== Rattus norvegicus Ppp2cb Serine/threonine-protein phosphatase 2A catalytic subunit beta isoform ==

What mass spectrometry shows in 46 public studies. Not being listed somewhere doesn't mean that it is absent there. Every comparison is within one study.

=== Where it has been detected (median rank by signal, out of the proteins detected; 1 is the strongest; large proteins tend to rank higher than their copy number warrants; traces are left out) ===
INS-1E cells | #350 of 10000 (1 study)
PC12 cells | #270 of 3600 (3 studies, 220 to 2200)
hippocampus | #440 of 6000 (4 studies, 350 to 2300)
spinal cord | #480 of 5500 (4 studies, 340 to 1200)
frontal cortex | #460 of 4800 (1 study)
cerebrospinal fluid | #210 of 990 (1 study)
trigeminal ganglion | #460 of 4800 (1 study)
thymus | #480 of 3800 (1 study)
visual cortex | #400 of 1900 (1 study)
cerebral cortex | #610 of 3900 (1 study)
NR8383 cells | #790 of 6000 (1 study)
cerebellar white matter | #720 of 4900 (1 study)
cerebellum molecular layer | #790 of 5100 (1 study)
INS-1 cells | #800 of 5000 (1 study)
brain | #680 of 3300 (5 studies, 280 to 2200)
cultured neuronal cells | #940 of 6300 (1 study)
nucleus accumbens | #960 of 5900 (2 studies, 490 to 1400)
INS-1 832/13 cells | #730 of 3200 (1 study)
bone marrow mesenchymal stromal cells | #1100 of 7300 (1 study)
kidney | #1100 of 5300 (2 studies, 810 to 1400)
heart | #1100 of 3100 (4 studies, 560 to 1500)
oligodendrocyte precursor cells | #1400 of 3400 (1 study)
medial prefrontal cortex | #1700 of 4500 (1 study)
neurointermediate lobe of pituitary | #2100 of 7400 (2 studies, 1900 to 2400)
liver | #1400 of 2500 (3 studies, 830 to 1500)
cortical neurons | #2400 of 4700 (1 study)
neocortex | #2200 of 3300 (1 study)
lateral septum | #2500 of 3800 (1 study)
cardiomyocytes | #3500 of 5500 (1 study)

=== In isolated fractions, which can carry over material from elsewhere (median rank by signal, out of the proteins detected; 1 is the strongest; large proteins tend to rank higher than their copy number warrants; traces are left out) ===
INS-1E cells, cytoplasm | #210 of 6800 (1 study)
PC12 cells, culture medium | #300 of 1900 (1 study)
INS-1E cells, nucleus | #680 of 9300 (1 study)
hippocampus, synaptoneurosomes | #570 of 3800 (1 study)
INS-1E cells, membranes | #1100 of 9300 (1 study)

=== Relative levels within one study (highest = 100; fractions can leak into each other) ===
brain 100, testis 44, kidney 36, liver 26
fractions of INS-1E cells: cytoplasm 100, whole 51, nucleus 41, membranes 13

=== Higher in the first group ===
membrane-enriched fraction of rat L6 myoblast cell line differentiated into myotubes | 3 days of differentiation vs undifferentiated myoblasts | 1.5× (n=3)
membrane-enriched fraction of rat L6 myoblast cell line differentiated into myotubes | 7-day myotubes vs undifferentiated myoblasts | 1.5× (n=3)

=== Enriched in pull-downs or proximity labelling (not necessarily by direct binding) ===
anti-AKAP2 immunoprecipitations from primary rat cardiac fibroblasts | AKAP2 immunoprecipitation vs control IgG | 8.8× (n=3)

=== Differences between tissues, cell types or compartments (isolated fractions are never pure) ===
Rattus norvegicus brain | synaptic vesicle fraction vs synaptosome fraction | 12× lower (n=3)
Rattus norvegicus | brain vs liver | 3.3× higher (n=3)
Rattus norvegicus INS-1E cells | cytoplasm vs total lysate | 1.5× higher (n=3)
Rattus norvegicus INS-1E cells | membrane fraction vs total lysate | 4.8× lower (n=3)
Rattus norvegicus | testis vs liver | 1.6× higher (n=3)